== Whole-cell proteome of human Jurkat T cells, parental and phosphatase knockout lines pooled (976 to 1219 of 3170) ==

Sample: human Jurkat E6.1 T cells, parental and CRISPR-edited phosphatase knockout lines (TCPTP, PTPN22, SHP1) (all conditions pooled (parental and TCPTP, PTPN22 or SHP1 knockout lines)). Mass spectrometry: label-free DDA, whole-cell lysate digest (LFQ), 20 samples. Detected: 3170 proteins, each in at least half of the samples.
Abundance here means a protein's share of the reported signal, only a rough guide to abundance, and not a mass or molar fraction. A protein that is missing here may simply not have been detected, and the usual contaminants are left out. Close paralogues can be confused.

Protein arginine N-methyltransferase 5 (PRMT5) [O14744]: 190 ppm; NAD(P)H-hydrate epimerase (NAXE) [Q8NCW5]: 190 ppm; Ubiquitin-conjugating enzyme E2 K (UBE2K) [P61086]: 190 ppm; Reticulocalbin-2 (RCN2) [Q14257]: 190 ppm; Pyridoxal phosphate homeostasis protein (PLPBP) [O94903]: 190 ppm; SNW domain-containing protein 1 (SNW1) [Q13573]: 190 ppm; Dihydrolipoyllysine-residue acetyltransferase component of pyruvate dehydrogenase complex, mitochondrial (DLAT) [P10515]: 180 ppm; Histone H2A type 1-C (H2AC6/H2AC25/H2AC4) [Q93077]: 180 ppm, seen in 19 of 20; Cytochrome c oxidase subunit 6C (COX6C) [P09669]: 180 ppm; ATPase family AAA domain-containing protein 3A (ATAD3A) [Q9NVI7]: 180 ppm; Coatomer subunit gamma-1 (COPG1) [Q9Y678]: 180 ppm; Tyrosine--tRNA ligase, cytoplasmic (YARS1) [P54577]: 180 ppm; Protein kinase C eta type (PRKCH) [P24723]: 180 ppm; eIF5-mimic protein 2 (BZW1) [Q7L1Q6]: 180 ppm; CD99 antigen (CD99) [P14209]: 180 ppm; Isocitrate dehydrogenase [NAD] subunit beta, mitochondrial (IDH3B) [O43837]: 180 ppm; Translation initiation factor eIF2B subunit alpha (EIF2B1) [Q14232]: 180 ppm; Ras-related protein Rab-8A (RAB8A) [P61006]: 180 ppm; Phenylalanine--tRNA ligase beta subunit (FARSB) [Q9NSD9]: 180 ppm; Spermine synthase (SMS) [P52788]: 180 ppm; G-rich sequence factor 1 (GRSF1) [Q12849]: 180 ppm; Ras-related protein Rab-1B (RAB1B) [Q9H0U4]: 180 ppm, seen in 17 of 20; Adenylosuccinate synthetase isozyme 2 (ADSS2) [P30520]: 180 ppm; Serine/threonine-protein phosphatase PP1-gamma catalytic subunit (PPP1CC) [P36873]: 180 ppm; DnaJ homolog subfamily C member 9 (DNAJC9) [Q8WXX5]: 180 ppm; 26S proteasome non-ATPase regulatory subunit 1 (PSMD1) [Q99460]: 180 ppm; Alpha-adducin (ADD1) [P35611]: 180 ppm; Glucosamine-6-phosphate deaminase 1 (GNPDA1) [P46926]: 180 ppm; UBX domain-containing protein 1 (UBXN1) [Q04323]: 180 ppm.
SWI/SNF-related matrix-associated actin-dependent regulator of chromatin subfamily A member 5 (SMARCA5) [O60264]: 180 ppm; mRNA export factor RAE1 (RAE1) [P78406]: 180 ppm; Ras-related protein Rab-10 (RAB10) [P61026]: 180 ppm; Bifunctional methylenetetrahydrofolate dehydrogenase/cyclohydrolase, mitochondrial (MTHFD2) [P13995]: 180 ppm; Calcium-binding protein 39 (CAB39) [Q9Y376]: 180 ppm; Annexin A11 (ANXA11) [P50995]: 180 ppm; Ubiquitin carboxyl-terminal hydrolase 5 (USP5) [P45974]: 180 ppm; Ubiquitin-associated protein 2-like (UBAP2L) [Q14157]: 180 ppm; Aldo-keto reductase family 1 member A1 (AKR1A1) [P14550]: 180 ppm; Phosphatidylinositol 5-phosphate 4-kinase type-2 alpha (PIP4K2A) [P48426]: 180 ppm; Serine/threonine-protein kinase Nek9 (NEK9) [Q8TD19]: 180 ppm; Serine/threonine-protein phosphatase 2A 56 kDa regulatory subunit delta isoform (PPP2R5D) [Q14738]: 180 ppm; Casein kinase II subunit beta (CSNK2B) [P67870]: 180 ppm; 26S proteasome non-ATPase regulatory subunit 4 (PSMD4) [P55036]: 180 ppm; Tropomodulin-3 (TMOD3) [Q9NYL9]: 180 ppm; Electron transfer flavoprotein subunit beta (ETFB) [P38117]: 180 ppm; Charged multivesicular body protein 4b (CHMP4B) [Q9H444]: 180 ppm; Ras-related protein Rab-2A (RAB2A) [P61019]: 180 ppm; Formin-binding protein 1 (FNBP1) [Q96RU3]: 180 ppm; Serine/threonine-protein kinase OSR1 (OXSR1) [O95747]: 180 ppm; Differentially expressed in FDCP 6 homolog (DEF6) [Q9H4E7]: 180 ppm; Replication factor C subunit 2 (RFC2) [P35250]: 180 ppm; AP-2 complex subunit alpha-2 (AP2A2) [O94973]: 180 ppm; Sorting nexin-3 (SNX3) [O60493]: 180 ppm; Centromere protein V (CENPV) [Q7Z7K6]: 180 ppm; Regulator of nonsense transcripts 1 (UPF1) [Q92900]: 180 ppm; Diablo IAP-binding mitochondrial protein (DIABLO) [Q9NR28]: 180 ppm; Tyrosine-protein kinase CSK (CSK) [P41240]: 170 ppm; Phosphoribosyl pyrophosphate synthase-associated protein 2 (PRPSAP2) [O60256]: 170 ppm.
PDZ and LIM domain protein 1 (PDLIM1) [O00151]: 170 ppm; Deoxycytidine kinase (DCK) [P27707]: 170 ppm; Cyclin-dependent kinases regulatory subunit 2 (CKS2) [P33552]: 170 ppm; U2 small nuclear ribonucleoprotein B'' (SNRPB2) [P08579]: 170 ppm; SAM and SH3 domain-containing protein 3 (SASH3) [O75995]: 170 ppm; Protein tyrosine phosphatase receptor type C-associated protein (PTPRCAP) [Q14761]: 170 ppm, seen in 19 of 20; Protein phosphatase 1 regulatory subunit 12A (PPP1R12A) [O14974]: 170 ppm; Protein-L-isoaspartate(D-aspartate) O-methyltransferase (PCMT1) [P22061]: 170 ppm; N-alpha-acetyltransferase 15, NatA auxiliary subunit (NAA15) [Q9BXJ9]: 170 ppm; Low molecular weight phosphotyrosine protein phosphatase (ACP1) [P24666]: 170 ppm; Protein CIP2A (CIP2A) [Q8TCG1]: 170 ppm; MICOS complex subunit MIC19 (CHCHD3) [Q9NX63]: 170 ppm; NSFL1 cofactor p47 (NSFL1C) [Q9UNZ2]: 170 ppm; Ragulator complex protein LAMTOR5 (LAMTOR5) [O43504]: 170 ppm; Phosphatidylinositol-3-phosphatase SAC1 (SACM1L) [Q9NTJ5]: 170 ppm; Replication factor C subunit 4 (RFC4) [P35249]: 170 ppm; CD2-associated protein (CD2AP) [Q9Y5K6]: 170 ppm; Squalene synthase (FDFT1) [P37268]: 170 ppm; Crk-like protein (CRKL) [P46109]: 170 ppm; Transformer-2 protein homolog alpha (TRA2A) [Q13595]: 170 ppm; Transcription factor A, mitochondrial (TFAM) [Q00059]: 170 ppm; Adipocyte plasma membrane-associated protein (APMAP) [Q9HDC9]: 170 ppm; Glutamine--tRNA ligase (QARS1) [P47897]: 170 ppm; Isocitrate dehydrogenase [NADP] cytoplasmic (IDH1) [O75874]: 170 ppm; Nicotinamide phosphoribosyltransferase (NAMPT) [P43490]: 170 ppm; Nuclear cap-binding protein subunit 1 (NCBP1) [Q09161]: 170 ppm; TATA-binding protein-associated factor 2N (TAF15) [Q92804]: 170 ppm; Serine/threonine-protein kinase VRK1 (VRK1) [Q99986]: 170 ppm; Putative hydrolase DDAH2 (DDAH2) [O95865]: 170 ppm.
Nucleobindin-2 (NUCB2) [P80303]: 170 ppm; Voltage-gated potassium channel subunit beta-2 (KCNAB2) [Q13303]: 170 ppm; Glutamine amidotransferase-like class 1 domain-containing protein 3, mitochondrial (GATD3) [P0DPI2]: 170 ppm; COP9 signalosome complex subunit 4 (COPS4) [Q9BT78]: 170 ppm; Ribosomal L1 domain-containing protein 1 (RSL1D1) [O76021]: 170 ppm; PHD finger-like domain-containing protein 5A (PHF5A) [Q7RTV0]: 170 ppm; Dedicator of cytokinesis protein 2 (DOCK2) [Q92608]: 170 ppm; 26S proteasome non-ATPase regulatory subunit 8 (PSMD8) [P48556]: 170 ppm; RNA-binding protein Musashi homolog 2 (MSI2) [Q96DH6]: 170 ppm; Paraspeckle component 1 (PSPC1) [Q8WXF1]: 170 ppm; Ubiquitin-conjugating enzyme E2 G1 (UBE2G1) [P62253]: 170 ppm; Copper transport protein ATOX1 (ATOX1) [O00244]: 170 ppm; Polypeptide N-acetylgalactosaminyltransferase 2 (GALNT2) [Q10471]: 170 ppm; Rho guanine nucleotide exchange factor 1 (ARHGEF1) [Q92888]: 170 ppm; SWI/SNF-related matrix-associated actin-dependent regulator of chromatin subfamily A member 4 (SMARCA4) [P51532]: 170 ppm; Programmed cell death protein 6 (PDCD6) [O75340]: 170 ppm; Glutathione S-transferase kappa 1 (GSTK1) [Q9Y2Q3]: 170 ppm; Developmentally-regulated GTP-binding protein 1 (DRG1) [Q9Y295]: 170 ppm; Peroxiredoxin-4 (PRDX4) [Q13162]: 170 ppm; Centrosomal protein of 41 kDa (CEP41) [Q9BYV8]: 170 ppm, seen in 19 of 20; Adenylate kinase 2, mitochondrial (AK2) [P54819]: 170 ppm; Endoplasmic reticulum resident protein 44 (ERP44) [Q9BS26]: 170 ppm; Importin subunit alpha-4 (KPNA3) [O00505]: 170 ppm; Reticulon-3 (RTN3) [O95197]: 160 ppm, seen in 19 of 20; Casein kinase II subunit alpha' (CSNK2A2) [P19784]: 160 ppm; Ataxin-2-like protein (ATXN2L) [Q8WWM7]: 160 ppm; Nuclear pore complex protein Nup50 (NUP50) [Q9UKX7]: 160 ppm; Putative protein-lysine deacylase ABHD14B (ABHD14B) [Q96IU4]: 160 ppm; Leucine-rich repeat-containing protein 47 (LRRC47) [Q8N1G4]: 160 ppm.
General transcription factor IIF subunit 2 (GTF2F2) [P13984]: 160 ppm; Amidophosphoribosyltransferase (PPAT) [Q06203]: 160 ppm; Serine/threonine-protein phosphatase 2A activator (PTPA) [Q15257]: 160 ppm; Insulin-like growth factor 2 mRNA-binding protein 1 (IGF2BP1) [Q9NZI8]: 160 ppm; Hepatoma-derived growth factor-related protein 2 (HDGFL2) [Q7Z4V5]: 160 ppm; Malectin (MLEC) [Q14165]: 160 ppm; Ribosome biogenesis protein WDR12 (WDR12) [Q9GZL7]: 160 ppm; Serine/threonine-protein phosphatase 2A 55 kDa regulatory subunit B alpha isoform (PPP2R2A) [P63151]: 160 ppm; 28 kDa heat- and acid-stable phosphoprotein (PDAP1) [Q13442]: 160 ppm; Splicing factor 3B subunit 5 (SF3B5) [Q9BWJ5]: 160 ppm; Protein FRG1 (FRG1) [Q14331]: 160 ppm; Protein MIX23 (MIX23) [Q4VC31]: 160 ppm; CXXC motif containing zinc binding protein (CZIB) [Q9NWV4]: 160 ppm; Activated RNA polymerase II transcriptional coactivator p15 (SUB1) [P53999]: 160 ppm; L-selectin (SELL) [P14151]: 160 ppm; Nucleoporin Nup43 (NUP43) [Q8NFH3]: 160 ppm; Ribonuclease H2 subunit A (RNASEH2A) [O75792]: 160 ppm; Ribonucleoside-diphosphate reductase large subunit (RRM1) [P23921]: 160 ppm; Complex I assembly factor ACAD9, mitochondrial (ACAD9) [Q9H845]: 160 ppm; Signal recognition particle subunit SRP72 (SRP72) [O76094]: 160 ppm; Ceramide synthase 6 (CERS6) [Q6ZMG9]: 160 ppm; Phospholipase A-2-activating protein (PLAA) [Q9Y263]: 160 ppm; Mitochondrial 2-oxoglutarate/malate carrier protein (SLC25A11) [Q02978]: 160 ppm; Protein arginine N-methyltransferase 3 (PRMT3) [O60678]: 160 ppm, seen in 14 of 20; Protein transport protein Sec24C (SEC24C) [P53992]: 160 ppm; Acylamino-acid-releasing enzyme (APEH) [P13798]: 160 ppm; Formin-like protein 1 (FMNL1) [O95466]: 160 ppm; Probable ATP-dependent RNA helicase DDX10 (DDX10) [Q13206]: 160 ppm; Mitochondrial-processing peptidase subunit alpha (PMPCA) [Q10713]: 160 ppm.
Leukocyte surface antigen CD47 (CD47) [Q08722]: 160 ppm, seen in 15 of 20; Protein SON (SON) [P18583]: 160 ppm; Platelet-activating factor acetylhydrolase IB subunit alpha2 (PAFAH1B2) [P68402]: 160 ppm; Far upstream element-binding protein 3 (FUBP3) [Q96I24]: 160 ppm; Histone chaperone ASF1A (ASF1A) [Q9Y294]: 160 ppm; Extended synaptotagmin-2 (ESYT2) [A0FGR8]: 160 ppm; Sorting nexin-2 (SNX2) [O60749]: 160 ppm; Glutathione S-transferase LANCL1 (LANCL1) [O43813]: 160 ppm; Saccharopine dehydrogenase-like oxidoreductase (SCCPDH) [Q8NBX0]: 160 ppm; Charged multivesicular body protein 4a (CHMP4A) [Q9BY43]: 160 ppm; Ceramide synthase 2 (CERS2) [Q96G23]: 150 ppm; Obg-like ATPase 1 (OLA1) [Q9NTK5]: 150 ppm; Microtubule-actin cross-linking factor 1, isoforms 1/2/3/4/5 (MACF1) [Q9UPN3]: 150 ppm; Anamorsin (CIAPIN1) [Q6FI81]: 150 ppm; V-type proton ATPase subunit E 1 (ATP6V1E1) [P36543]: 150 ppm; Guanine nucleotide-binding protein G(I)/G(S)/G(T) subunit beta-2 (GNB2) [P62879]: 150 ppm; Heme oxygenase 2 (HMOX2) [P30519]: 150 ppm; Stromal cell-derived factor 2-like protein 1 (SDF2L1) [Q9HCN8]: 150 ppm; Replication factor C subunit 5 (RFC5) [P40937]: 150 ppm; Annexin A7 (ANXA7) [P20073]: 150 ppm; Peptidyl-prolyl cis-trans isomerase NIMA-interacting 4 (PIN4) [Q9Y237]: 150 ppm; Signal transducer and activator of transcription 1-alpha/beta (STAT1) [P42224]: 150 ppm; Ubiquitin-conjugating enzyme E2 S (UBE2S) [Q16763]: 150 ppm; ATP-binding cassette sub-family F member 2 (ABCF2) [Q9UG63]: 150 ppm; Cell division cycle 5-like protein (CDC5L) [Q99459]: 150 ppm; Nucleolar transcription factor 1 (UBTF) [P17480]: 150 ppm; Succinate dehydrogenase [ubiquinone] iron-sulfur subunit, mitochondrial (SDHB) [P21912]: 150 ppm; Importin-9 (IPO9) [Q96P70]: 150 ppm; Puromycin-sensitive aminopeptidase (NPEPPS) [P55786]: 150 ppm.
Coronin-1C (CORO1C) [Q9ULV4]: 150 ppm; Ataxin-10 (ATXN10) [Q9UBB4]: 150 ppm; T-cell surface glycoprotein CD3 zeta chain (CD247) [P20963]: 150 ppm; Cytochrome c oxidase subunit NDUFA4 (NDUFA4) [O00483]: 150 ppm, seen in 16 of 20; Phosphoglucomutase-1 (PGM1) [P36871]: 150 ppm; THO complex subunit 3 (THOC3) [Q96J01]: 150 ppm; Hematopoietic lineage cell-specific protein (HCLS1) [P14317]: 150 ppm; SWI/SNF-related matrix-associated actin-dependent regulator of chromatin subfamily D member 1 (SMARCD1) [Q96GM5]: 150 ppm; Large proline-rich protein BAG6 (BAG6) [P46379]: 150 ppm; COP9 signalosome complex subunit 3 (COPS3) [Q9UNS2]: 150 ppm; Lysosome-associated membrane glycoprotein 2 (LAMP2) [P13473]: 150 ppm; Cysteine-rich protein 1 (CRIP1) [P50238]: 150 ppm; Protein NDRG3 (NDRG3) [Q9UGV2]: 150 ppm; Microtubule-associated protein RP/EB family member 2 (MAPRE2) [Q15555]: 150 ppm; COP9 signalosome complex subunit 5 (COPS5) [Q92905]: 150 ppm; Omega-amidase NIT2 (NIT2) [Q9NQR4]: 150 ppm; Pyruvate dehydrogenase E1 component subunit beta, mitochondrial (PDHB) [P11177]: 150 ppm; Torsin-1A-interacting protein 1 (TOR1AIP1) [Q5JTV8]: 150 ppm; RNA-binding protein 12 (RBM12) [Q9NTZ6]: 150 ppm; Uridine 5'-monophosphate synthase (UMPS) [P11172]: 150 ppm; 5'-3' exoribonuclease 2 (XRN2) [Q9H0D6]: 150 ppm; Serine/threonine-protein phosphatase PGAM5, mitochondrial (PGAM5) [Q96HS1]: 150 ppm; Histone deacetylase complex subunit SAP18 (SAP18) [O00422]: 150 ppm; Glycylpeptide N-tetradecanoyltransferase 1 (NMT1) [P30419]: 150 ppm; Signal peptide peptidase (HM13) [Q8TCT9]: 150 ppm; Metal cation symporter ZIP14 (SLC39A14) [Q15043]: 150 ppm, seen in 19 of 20; Serine/threonine-protein kinase 4 (STK4) [Q13043]: 150 ppm; Zinc finger CCCH-type antiviral protein 1 (ZC3HAV1) [Q7Z2W4]: 150 ppm; Huntingtin-interacting protein K (HYPK) [Q9NX55]: 150 ppm.
Cysteine and glycine-rich protein 1 (CSRP1) [P21291]: 150 ppm; eIF5-mimic protein 1 (BZW2) [Q9Y6E2]: 150 ppm; Aspartate aminotransferase, cytoplasmic (GOT1) [P17174]: 150 ppm; CD81 antigen (CD81) [P60033]: 150 ppm; Succinate--CoA ligase [ADP-forming] subunit beta, mitochondrial (SUCLA2) [Q9P2R7]: 150 ppm; Translin-associated protein X (TSNAX) [Q99598]: 150 ppm; Quinone oxidoreductase (CRYZ) [Q08257]: 150 ppm; Twinfilin-2 (TWF2) [Q6IBS0]: 150 ppm; Acyl-CoA 6-desaturase (FADS2) [O95864]: 150 ppm; Vesicle-associated membrane protein-associated protein B/C (VAPB) [O95292]: 150 ppm; DNA (cytosine-5)-methyltransferase 1 (DNMT1) [P26358]: 150 ppm; BRCA2 and CDKN1A-interacting protein (BCCIP) [Q9P287]: 150 ppm; Enolase-phosphatase E1 (ENOPH1) [Q9UHY7]: 150 ppm; Metaxin-2 (MTX2) [O75431]: 150 ppm; Signal recognition particle subunit SRP54 (SRP54) [P61011]: 150 ppm; 28S rRNA (cytosine(4447)-C(5))-methyltransferase (NOP2) [P46087]: 150 ppm; Integrin beta-1 (ITGB1) [P05556]: 150 ppm; Cyclin-dependent kinase 2 (CDK2) [P24941]: 150 ppm; EF-hand domain-containing protein D2 (EFHD2) [Q96C19]: 150 ppm; RNA cytidine acetyltransferase (NAT10) [Q9H0A0]: 150 ppm; Cytochrome c oxidase copper chaperone (COX17) [Q14061]: 150 ppm, seen in 14 of 20; Trafficking protein particle complex subunit 3 (TRAPPC3) [O43617]: 150 ppm; Proliferation marker protein Ki-67 (MKI67) [P46013]: 150 ppm; Pyrroline-5-carboxylate reductase 2 (PYCR2) [Q96C36]: 140 ppm; Protein TFG (TFG) [Q92734]: 140 ppm; Calcium homeostasis endoplasmic reticulum protein (CHERP) [Q8IWX8]: 140 ppm; Catechol O-methyltransferase (COMT) [P21964]: 140 ppm; PEST proteolytic signal-containing nuclear protein (PCNP) [Q8WW12]: 140 ppm; Peptidase inhibitor 16 (PI16) [Q6UXB8]: 140 ppm.
Sepiapterin reductase (SPR) [P35270]: 140 ppm; MMS19 nucleotide excision repair protein homolog (MMS19) [Q96T76]: 140 ppm; Runt-related transcription factor 1 (RUNX1) [Q01196]: 140 ppm; Acyl-coenzyme A thioesterase 13 (ACOT13) [Q9NPJ3]: 140 ppm; Inositol monophosphatase 1 (IMPA1) [P29218]: 140 ppm; Putative RNA-binding protein Luc7-like 1 (LUC7L) [Q9NQ29]: 140 ppm; Endoplasmic reticulum-Golgi intermediate compartment protein 1 (ERGIC1) [Q969X5]: 140 ppm; Guanine nucleotide-binding protein G(I)/G(S)/G(O) subunit gamma-2 (GNG2) [P59768]: 140 ppm; 5'-deoxynucleotidase HDDC2 (HDDC2) [Q7Z4H3]: 140 ppm; cAMP-dependent protein kinase type I-alpha regulatory subunit (PRKAR1A) [P10644]: 140 ppm; Condensin complex subunit 2 (NCAPH) [Q15003]: 140 ppm; N-alpha-acetyltransferase 10 (NAA10) [P41227]: 140 ppm.